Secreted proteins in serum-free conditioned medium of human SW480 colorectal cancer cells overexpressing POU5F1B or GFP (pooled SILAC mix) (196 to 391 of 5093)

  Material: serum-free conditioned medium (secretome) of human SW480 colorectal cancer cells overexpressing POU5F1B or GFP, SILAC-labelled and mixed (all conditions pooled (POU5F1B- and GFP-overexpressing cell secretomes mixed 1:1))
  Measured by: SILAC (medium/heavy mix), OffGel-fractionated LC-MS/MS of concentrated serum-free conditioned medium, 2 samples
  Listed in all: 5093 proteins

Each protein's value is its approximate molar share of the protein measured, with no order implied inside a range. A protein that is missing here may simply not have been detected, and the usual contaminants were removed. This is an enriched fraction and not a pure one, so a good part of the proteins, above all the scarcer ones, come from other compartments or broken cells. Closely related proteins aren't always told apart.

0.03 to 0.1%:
{"Symbol": "ABHD14B", "Name": "Putative protein-lysine deacylase ABHD14B", "Annotated in": "cytoplasm and nucleus"}
{"Symbol": "ABRACL", "Name": "Costars family protein ABRACL", "Annotated in": ""}
{"Symbol": "ACLY", "Name": "ATP-citrate synthase", "Annotated in": "cytoplasm and cytosol"}
{"Symbol": "ACTR2", "Name": "Actin-related protein 2", "Annotated in": "cytoplasm and cytoskeleton"}
{"Symbol": "ACTR3", "Name": "Actin-related protein 3", "Annotated in": "cytoplasm and cytoskeleton"}
{"Symbol": "AK2", "Name": "Adenylate kinase 2, mitochondrial", "Annotated in": "mitochondrion"}
{"Symbol": "AKR1A1", "Name": "Aldo-keto reductase family 1 member A1", "Annotated in": "cytoplasm and cytosol"}
{"Symbol": "ANXA1", "Name": "Annexin A1", "Annotated in": "nucleus and cytoplasm"}
{"Symbol": "AOC1", "Name": "Diamine oxidase [copper-containing]", "Annotated in": "secreted and extracellular space"}
{"Symbol": "APEH", "Name": "Acylamino-acid-releasing enzyme", "Annotated in": "cytoplasm"}
{"Symbol": "AREG", "Name": "Amphiregulin", "Annotated in": "membrane"}
{"Symbol": "ARPC1B", "Name": "Actin-related protein 2/3 complex subunit 1B", "Annotated in": "cytoplasm and cytoskeleton"}
{"Symbol": "ARPC2", "Name": "Actin-related protein 2/3 complex subunit 2", "Annotated in": "cytoplasm and cytoskeleton"}
{"Symbol": "ARPC3", "Name": "Actin-related protein 2/3 complex subunit 3", "Annotated in": "cytoplasm and cytoskeleton"}
{"Symbol": "ARPC4", "Name": "Actin-related protein 2/3 complex subunit 4", "Annotated in": "cytoplasm and cytoskeleton"}
{"Symbol": "ASNS", "Name": "Asparagine synthetase [glutamine-hydrolyzing]", "Annotated in": ""}
{"Symbol": "AXL", "Name": "Tyrosine-protein kinase receptor UFO", "Annotated in": "cell membrane"}
{"Symbol": "AZGP1", "Name": "Zinc-alpha-2-glycoprotein", "Annotated in": "secreted"}
{"Symbol": "BANF1", "Name": "Barrier-to-autointegration factor", "Annotated in": "nucleus and chromosome"}
{"Symbol": "BCAM", "Name": "Basal cell adhesion molecule", "Annotated in": "cell membrane"}
{"Symbol": "BLVRB", "Name": "Flavin reductase (NADPH)", "Annotated in": "cytoplasm"}
{"Symbol": "BOLA2", "Name": "BolA-like protein 2", "Annotated in": "cytoplasm and nucleus"}
{"Symbol": "BSG", "Name": "Basigin", "Annotated in": "melanosome and cell membrane"}
{"Symbol": "CACYBP", "Name": "Calcyclin-binding protein", "Annotated in": "nucleus and cytoplasm"}
{"Symbol": "CADM4", "Name": "Cell adhesion molecule 4", "Annotated in": "membrane"}
{"Symbol": "CALU", "Name": "Calumenin", "Annotated in": "endoplasmic reticulum and Golgi"}
{"Symbol": "CANT1", "Name": "Soluble calcium-activated nucleotidase 1", "Annotated in": "endoplasmic reticulum and Golgi"}
{"Symbol": "CAPZA2", "Name": "F-actin-capping protein subunit alpha-2", "Annotated in": ""}
{"Symbol": "CBR1", "Name": "Carbonyl reductase [NADPH] 1", "Annotated in": "cytoplasm"}
{"Symbol": "CBX3", "Name": "Chromobox protein homolog 3", "Annotated in": "nucleus"}
{"Symbol": "CD44", "Name": "CD44 antigen", "Annotated in": "cell membrane and cell projection"}
{"Symbol": "CD59", "Name": "CD59 glycoprotein", "Annotated in": "cell membrane and secreted"}
{"Symbol": "CD81", "Name": "CD81 antigen", "Annotated in": "cell membrane and basolateral cell membrane"}
{"Symbol": "CDV3", "Name": "Protein CDV3 homolog", "Annotated in": "cytoplasm"}
{"Symbol": "CHI3L1", "Name": "Chitinase-3-like protein 1", "Annotated in": "secreted and extracellular space"}
{"Symbol": "CHST11", "Name": "Carbohydrate sulfotransferase 11", "Annotated in": "Golgi"}
{"Symbol": "CLIC1", "Name": "Chloride intracellular channel protein 1", "Annotated in": "nucleus and cytoplasm"}
{"Symbol": "CLSTN2", "Name": "Calsyntenin-2", "Annotated in": "postsynaptic cell membrane and endoplasmic reticulum"}
{"Symbol": "CLSTN3", "Name": "Calsyntenin-3", "Annotated in": "postsynaptic cell membrane and endoplasmic reticulum"}
{"Symbol": "CNPY2", "Name": "Protein canopy homolog 2", "Annotated in": "endoplasmic reticulum"}
{"Symbol": "COL6A1", "Name": "Collagen alpha-1(VI) chain", "Annotated in": "secreted and extracellular space"}
{"Symbol": "CORO1C", "Name": "Coronin-1C", "Annotated in": "cell membrane and cell projection"}
{"Symbol": "CTSD", "Name": "Cathepsin D", "Annotated in": "lysosome and melanosome"}
{"Symbol": "CTSL", "Name": "Procathepsin L", "Annotated in": "lysosome and apical cell membrane"}
{"Symbol": "CTSV", "Name": "Cathepsin L2", "Annotated in": "lysosome"}
{"Symbol": "CUTA", "Name": "Protein CutA", "Annotated in": ""}
{"Symbol": "CZIB", "Name": "CXXC motif containing zinc binding protein", "Annotated in": ""}
{"Symbol": "DAG1", "Name": "Dystroglycan 1", "Annotated in": "secreted and extracellular space"}
{"Symbol": "DCTPP1", "Name": "dCTP pyrophosphatase 1", "Annotated in": "mitochondrion and nucleus"}
{"Symbol": "DDAH1", "Name": "N(G),N(G)-dimethylarginine dimethylaminohydrolase 1", "Annotated in": ""}
{"Symbol": "DDB1", "Name": "DNA damage-binding protein 1", "Annotated in": "cytoplasm and nucleus"}
{"Symbol": "DNPEP", "Name": "Aspartyl aminopeptidase", "Annotated in": "cytoplasm"}
{"Symbol": "DUT", "Name": "Deoxyuridine 5'-triphosphate nucleotidohydrolase, mitochondrial", "Annotated in": "nucleus and mitochondrion"}
{"Symbol": "ECM1", "Name": "Extracellular matrix protein 1", "Annotated in": "secreted and extracellular space"}
{"Symbol": "EDF1", "Name": "Endothelial differentiation-related factor 1", "Annotated in": "cytoplasm and nucleus"}
{"Symbol": "EEF1B2", "Name": "Elongation factor 1-beta", "Annotated in": ""}
{"Symbol": "EEF1G", "Name": "Elongation factor 1-gamma", "Annotated in": ""}
{"Symbol": "EEF2", "Name": "Elongation factor 2", "Annotated in": "cytoplasm and nucleus"}
{"Symbol": "EFNA1", "Name": "Ephrin-A1", "Annotated in": "cell membrane and secreted"}
{"Symbol": "EIF1AX/EIF1AY", "Name": "Eukaryotic translation initiation factor 1A, X-chromosomal", "Annotated in": "cytoplasm"}
{"Symbol": "EIF6", "Name": "Eukaryotic translation initiation factor 6", "Annotated in": "cytoplasm and nucleus"}
{"Symbol": "ENO2", "Name": "Gamma-enolase", "Annotated in": "cytoplasm and cell membrane"}
{"Symbol": "F1MI18", "Name": "", "Annotated in": ""}
{"Symbol": "FDPS", "Name": "Farnesyl pyrophosphate synthase", "Annotated in": "cytoplasm"}
{"Symbol": "FH", "Name": "Fumarate hydratase, mitochondrial", "Annotated in": "mitochondrion and cytoplasm"}
{"Symbol": "FKBP3", "Name": "Peptidyl-prolyl cis-trans isomerase FKBP3", "Annotated in": "nucleus"}
{"Symbol": "FKBP4", "Name": "Peptidyl-prolyl cis-trans isomerase FKBP4", "Annotated in": "cytoplasm and cytosol"}
{"Symbol": "FLNA", "Name": "Filamin-A", "Annotated in": "cytoplasm and cell cortex"}
{"Symbol": "FLNB", "Name": "Filamin-B", "Annotated in": "cytoplasm and cell cortex"}
{"Symbol": "FTH1", "Name": "Ferritin heavy chain", "Annotated in": "cytoplasm and lysosome"}
{"Symbol": "FTL", "Name": "Ferritin light chain", "Annotated in": "cytoplasmic vesicle and autophagosome"}
{"Symbol": "GABARAP", "Name": "Gamma-aminobutyric acid receptor-associated protein", "Annotated in": "cytoplasmic vesicle and autophagosome membrane"}
{"Symbol": "GDA", "Name": "Guanine deaminase", "Annotated in": ""}
{"Symbol": "GDI1", "Name": "Rab GDP dissociation inhibitor alpha", "Annotated in": "cytoplasm and Golgi"}
{"Symbol": "GOT2", "Name": "Aspartate aminotransferase, mitochondrial", "Annotated in": "mitochondrion and cell membrane"}
{"Symbol": "GSR", "Name": "Glutathione reductase, mitochondrial", "Annotated in": "mitochondrion and cytoplasm"}
{"Symbol": "HARS1", "Name": "Histidine--tRNA ligase, cytoplasmic", "Annotated in": "cytoplasm"}
{"Symbol": "HDGF", "Name": "Hepatoma-derived growth factor", "Annotated in": "nucleus and cytoplasm"}
{"Symbol": "HINT1", "Name": "Adenosine 5'-monophosphoramidase HINT1", "Annotated in": "cytoplasm and nucleus"}
{"Symbol": "HMGN1", "Name": "Non-histone chromosomal protein HMG-14", "Annotated in": "nucleus and cytoplasm"}
{"Symbol": "HNRNPAB", "Name": "Heterogeneous nuclear ribonucleoprotein A/B", "Annotated in": "nucleus and cytoplasm"}
{"Symbol": "HNRNPC", "Name": "Heterogeneous nuclear ribonucleoproteins C1/C2", "Annotated in": "nucleus"}
{"Symbol": "HNRNPD", "Name": "Heterogeneous nuclear ribonucleoprotein D0", "Annotated in": "nucleus and cytoplasm"}
{"Symbol": "HSP90AB1", "Name": "Heat shock protein HSP 90-beta", "Annotated in": "cytoplasm and melanosome"}
{"Symbol": "HSPD1", "Name": "60 kDa heat shock protein, mitochondrial", "Annotated in": "mitochondrion"}
{"Symbol": "IDH1", "Name": "Isocitrate dehydrogenase [NADP] cytoplasmic", "Annotated in": "cytoplasm and cytosol"}
{"Symbol": "IFT25", "Name": "Intraflagellar transport protein 25 homolog", "Annotated in": "cell projection and cilium"}
{"Symbol": "ILF2", "Name": "Interleukin enhancer-binding factor 2", "Annotated in": "nucleus and nucleolus"}
{"Symbol": "ILF3", "Name": "Interleukin enhancer-binding factor 3", "Annotated in": "nucleus and nucleolus"}
{"Symbol": "ISOC1", "Name": "Isochorismatase domain-containing protein 1", "Annotated in": ""}
{"Symbol": "JPT1", "Name": "Jupiter microtubule associated homolog 1", "Annotated in": "nucleus and cytoplasm"}
{"Symbol": "KRT18", "Name": "Keratin, type I cytoskeletal 18", "Annotated in": "nucleus and cytoplasm"}
{"Symbol": "KRT8", "Name": "Keratin, type II cytoskeletal 8", "Annotated in": "cytoplasm and nucleus"}
{"Symbol": "LACTB2", "Name": "Endoribonuclease LACTB2", "Annotated in": "mitochondrion"}
{"Symbol": "LAMA5", "Name": "Laminin subunit alpha-5", "Annotated in": "secreted and extracellular space"}
{"Symbol": "LAMB1", "Name": "Laminin subunit beta-1", "Annotated in": "secreted and extracellular space"}
{"Symbol": "LAMC1", "Name": "Laminin subunit gamma-1", "Annotated in": "secreted and extracellular space"}
{"Symbol": "LAMP2", "Name": "Lysosome-associated membrane glycoprotein 2", "Annotated in": "lysosome and endosome membrane"}
{"Symbol": "LASP1", "Name": "LIM and SH3 domain protein 1", "Annotated in": "cytoplasm and cell cortex"}
{"Symbol": "LDLR", "Name": "Low-density lipoprotein receptor", "Annotated in": "cell membrane and membrane"}
{"Symbol": "LSM3", "Name": "U6 snRNA-associated Sm-like protein LSm3", "Annotated in": "nucleus"}
{"Symbol": "MAGOH/MAGOHB", "Name": "Protein mago nashi homolog", "Annotated in": "nucleus and cytoplasm"}
{"Symbol": "MAP1LC3B/MAP1LC3B2", "Name": "Microtubule-associated protein 1 light chain 3 beta", "Annotated in": "cytoplasmic vesicle and autophagosome membrane"}
{"Symbol": "MAT2A", "Name": "S-adenosylmethionine synthase isoform type-2", "Annotated in": ""}
{"Symbol": "MAT2B", "Name": "Methionine adenosyltransferase 2 subunit beta", "Annotated in": ""}
{"Symbol": "MCFD2", "Name": "Multiple coagulation factor deficiency protein 2", "Annotated in": "endoplasmic reticulum and Golgi"}
{"Symbol": "MYDGF", "Name": "Myeloid-derived growth factor", "Annotated in": "secreted and endoplasmic reticulum"}
{"Symbol": "NAMPT", "Name": "Nicotinamide phosphoribosyltransferase", "Annotated in": "nucleus and cytoplasm"}
{"Symbol": "NASP", "Name": "Nuclear autoantigenic sperm protein", "Annotated in": "cytoplasm and nucleus"}
{"Symbol": "NAXE", "Name": "NAD(P)H-hydrate epimerase", "Annotated in": "mitochondrion and secreted"}
{"Symbol": "NECTIN1", "Name": "Nectin-1", "Annotated in": "cell membrane and cell junction"}
{"Symbol": "NGFR", "Name": "Tumor necrosis factor receptor superfamily member 16", "Annotated in": "cell membrane and cytoplasm"}
{"Symbol": "NICOL1", "Name": "NELL2-interacting cell ontogeny regulator 1", "Annotated in": "secreted and cytoplasm"}
{"Symbol": "NID1", "Name": "Nidogen-1", "Annotated in": "secreted and extracellular space"}
{"Symbol": "NOTUM", "Name": "Palmitoleoyl-protein carboxylesterase NOTUM", "Annotated in": "secreted"}
{"Symbol": "NPEPPS", "Name": "Puromycin-sensitive aminopeptidase", "Annotated in": "cytoplasm and cytosol"}
{"Symbol": "NPTX2", "Name": "Neuronal pentraxin-2", "Annotated in": "secreted"}
{"Symbol": "NRP1", "Name": "Neuropilin-1", "Annotated in": "secreted and mitochondrion"}
{"Symbol": "NUTF2", "Name": "Nuclear transport factor 2", "Annotated in": "cytoplasm and cytosol"}
{"Symbol": "OLA1", "Name": "Obg-like ATPase 1", "Annotated in": "cytoplasm and nucleus"}
{"Symbol": "OTUB1", "Name": "Ubiquitin thioesterase OTUB1", "Annotated in": "cytoplasm"}
{"Symbol": "PA2G4", "Name": "Proliferation-associated protein 2G4", "Annotated in": "cytoplasm and nucleus"}
{"Symbol": "PAM", "Name": "Peptidyl-glycine alpha-amidating monooxygenase", "Annotated in": "cytoplasmic vesicle and secretory vesicle membrane"}
{"Symbol": "PDAP1", "Name": "28 kDa heat- and acid-stable phosphoprotein", "Annotated in": ""}
{"Symbol": "PDCD5", "Name": "Programmed cell death protein 5", "Annotated in": ""}
{"Symbol": "PDIA4", "Name": "Protein disulfide-isomerase A4", "Annotated in": "endoplasmic reticulum and melanosome"}
{"Symbol": "PEPD", "Name": "Xaa-Pro dipeptidase", "Annotated in": ""}
{"Symbol": "PFN2", "Name": "Profilin-2", "Annotated in": "cytoplasm and cytoskeleton"}
{"Symbol": "PGLS", "Name": "6-phosphogluconolactonase", "Annotated in": "cytoplasm"}
{"Symbol": "PGM1", "Name": "Phosphoglucomutase-1", "Annotated in": "cytoplasm"}
{"Symbol": "PIN4", "Name": "Peptidyl-prolyl cis-trans isomerase NIMA-interacting 4", "Annotated in": "nucleus and nucleolus"}
{"Symbol": "PLS3", "Name": "Plastin-3", "Annotated in": "cytoplasm"}
{"Symbol": "PNP", "Name": "Purine nucleoside phosphorylase", "Annotated in": "cytoplasm"}
{"Symbol": "POLR2H", "Name": "DNA-directed RNA polymerases I, II, and III subunit RPABC3", "Annotated in": "nucleus and nucleolus"}
{"Symbol": "PPA1", "Name": "Inorganic pyrophosphatase", "Annotated in": "cytoplasm"}
{"Symbol": "PPIC", "Name": "Peptidyl-prolyl cis-trans isomerase C", "Annotated in": "cytoplasm"}
{"Symbol": "PRCP", "Name": "Lysosomal Pro-X carboxypeptidase", "Annotated in": "lysosome"}
{"Symbol": "PRKCSH", "Name": "Glucosidase 2 subunit beta", "Annotated in": "endoplasmic reticulum"}
{"Symbol": "PRNP", "Name": "Major prion protein", "Annotated in": "cell membrane and Golgi"}
{"Symbol": "PTGDS", "Name": "Prostaglandin-H2 D-isomerase", "Annotated in": "rough endoplasmic reticulum and nucleus"}
{"Symbol": "PTGES3", "Name": "Prostaglandin E synthase 3", "Annotated in": "cytoplasm"}
{"Symbol": "PTK7", "Name": "Inactive tyrosine-protein kinase 7", "Annotated in": "membrane and cell junction"}
{"Symbol": "PTPA", "Name": "Serine/threonine-protein phosphatase 2A activator", "Annotated in": "cytoplasm and nucleus"}
{"Symbol": "PYGL", "Name": "Glycogen phosphorylase, liver form", "Annotated in": "cytoplasm and cytosol"}
{"Symbol": "RAB11B", "Name": "Ras-related protein Rab-11B", "Annotated in": "recycling endosome membrane and cytoplasmic vesicle"}
{"Symbol": "RAC1/RAC3", "Name": "Ras-related C3 botulinum toxin substrate 1", "Annotated in": "cell membrane and melanosome"}
{"Symbol": "RACK1", "Name": "Small ribosomal subunit protein RACK1", "Annotated in": "cell membrane and cytoplasm"}
{"Symbol": "RANBP1", "Name": "Ran-specific GTPase-activating protein", "Annotated in": ""}
{"Symbol": "RCC2", "Name": "Protein RCC2", "Annotated in": "nucleus and nucleolus"}
{"Symbol": "RFC2", "Name": "Replication factor C subunit 2", "Annotated in": "nucleus"}
{"Symbol": "RNASET2", "Name": "Ribonuclease T2", "Annotated in": "secreted and lysosome"}
{"Symbol": "RPL24", "Name": "Large ribosomal subunit protein eL24", "Annotated in": "cytoplasm"}
{"Symbol": "RPLP1", "Name": "Large ribosomal subunit protein P1", "Annotated in": ""}
{"Symbol": "RPLP2", "Name": "Large ribosomal subunit protein P2", "Annotated in": ""}
{"Symbol": "RPS21", "Name": "Small ribosomal subunit protein eS21", "Annotated in": "cytoplasm and cytosol"}
{"Symbol": "S100A16", "Name": "Protein S100-A16", "Annotated in": "nucleus and nucleolus"}
{"Symbol": "S100A3", "Name": "Protein S100-A3", "Annotated in": "cytoplasm"}
{"Symbol": "S100A8", "Name": "Protein S100-A8", "Annotated in": "secreted and cytoplasm"}
{"Symbol": "SCRN1", "Name": "Secernin-1", "Annotated in": "cytoplasm"}
{"Symbol": "SDF4", "Name": "45 kDa calcium-binding protein", "Annotated in": "Golgi and cytoplasm"}
{"Symbol": "SEMA3A", "Name": "Semaphorin-3A", "Annotated in": "secreted"}
{"Symbol": "SERPINB6", "Name": "Serpin B6", "Annotated in": "cytoplasm"}
{"Symbol": "SERPINB9", "Name": "Serpin B9", "Annotated in": "cytoplasm"}
{"Symbol": "SERPINI1", "Name": "Neuroserpin", "Annotated in": "secreted and cytoplasmic vesicle"}
{"Symbol": "SH3BGRL", "Name": "Adapter SH3BGRL", "Annotated in": "cytoplasm and cytosol"}
{"Symbol": "SIPA1", "Name": "Signal-induced proliferation-associated protein 1", "Annotated in": "nucleus and cytoplasm"}
{"Symbol": "SLC2A1", "Name": "Solute carrier family 2, facilitated glucose transporter member 1", "Annotated in": "cell membrane and melanosome"}
{"Symbol": "SLC3A2", "Name": "Amino acid transporter heavy chain SLC3A2", "Annotated in": "apical cell membrane and cell membrane"}
{"Symbol": "SNRPD1", "Name": "Small nuclear ribonucleoprotein Sm D1", "Annotated in": "cytoplasm and cytosol"}
{"Symbol": "SNRPD3", "Name": "Small nuclear ribonucleoprotein Sm D3", "Annotated in": "cytoplasm and cytosol"}
{"Symbol": "SPARC", "Name": "SPARC", "Annotated in": "secreted and extracellular space"}
{"Symbol": "SRSF2", "Name": "Serine/arginine-rich splicing factor 2", "Annotated in": "nucleus and nucleoplasm"}
{"Symbol": "SSB", "Name": "Lupus La protein", "Annotated in": "nucleus"}
{"Symbol": "STIP1", "Name": "Stress-induced-phosphoprotein 1", "Annotated in": "cytoplasm and nucleus"}
{"Symbol": "STMN1", "Name": "Stathmin", "Annotated in": "cytoplasm and cytoskeleton"}
{"Symbol": "SUMO1", "Name": "Small ubiquitin-related modifier 1", "Annotated in": "nucleus and cytoplasm"}
{"Symbol": "TFRC", "Name": "Transferrin receptor protein 1", "Annotated in": "cell membrane and melanosome"}
{"Symbol": "TGFBI", "Name": "Transforming growth factor-beta-induced protein ig-h3", "Annotated in": "secreted and extracellular space"}
{"Symbol": "TINAGL1", "Name": "Tubulointerstitial nephritis antigen-like", "Annotated in": "secreted"}
{"Symbol": "TPM4", "Name": "Tropomyosin alpha-4 chain", "Annotated in": "cytoplasm and cytoskeleton"}
{"Symbol": "TUBA1C", "Name": "Tubulin alpha-1C chain", "Annotated in": "cytoplasm and cytoskeleton"}
{"Symbol": "TUBB2B", "Name": "Tubulin beta-2B chain", "Annotated in": "cytoplasm and cytoskeleton"}
{"Symbol": "TXNDC12", "Name": "Thioredoxin domain-containing protein 12", "Annotated in": "endoplasmic reticulum"}
{"Symbol": "TXNRD1", "Name": "Thioredoxin reductase 1, cytoplasmic", "Annotated in": "cytoplasm and nucleus"}
{"Symbol": "UBE2A", "Name": "Ubiquitin-conjugating enzyme E2 A", "Annotated in": "late endosome and lysosome"}
{"Symbol": "UBE2D3", "Name": "Ubiquitin-conjugating enzyme E2 D3", "Annotated in": "cell membrane and endosome membrane"}
{"Symbol": "UBE2N/UBE2NL", "Name": "Ubiquitin-conjugating enzyme E2 N", "Annotated in": "nucleus and cytoplasm"}
{"Symbol": "UCHL3", "Name": "Ubiquitin carboxyl-terminal hydrolase isozyme L3", "Annotated in": "cytoplasm"}
{"Symbol": "ULBP2/RAET1G/RAET1L", "Name": "UL16-binding protein 2", "Annotated in": "cell membrane and endoplasmic reticulum"}
{"Symbol": "VASN", "Name": "Vasorin", "Annotated in": "membrane and secreted"}
{"Symbol": "VCL", "Name": "Vinculin", "Annotated in": "cell membrane and cell junction"}
{"Symbol": "VPS26A", "Name": "Vacuolar protein sorting-associated protein 26A", "Annotated in": "cytoplasm and endosome membrane"}
{"Symbol": "WDR1", "Name": "WD repeat-containing protein 1", "Annotated in": "cytoplasm and cytoskeleton"}
{"Symbol": "YBX1", "Name": "Y-box-binding protein 1", "Annotated in": "cytoplasm and nucleus"}
{"Symbol": "YBX3", "Name": "Y-box-binding protein 3", "Annotated in": "cytoplasm and nucleus"}
{"Symbol": "YWHAQ", "Name": "14-3-3 protein theta", "Annotated in": "cytoplasm"}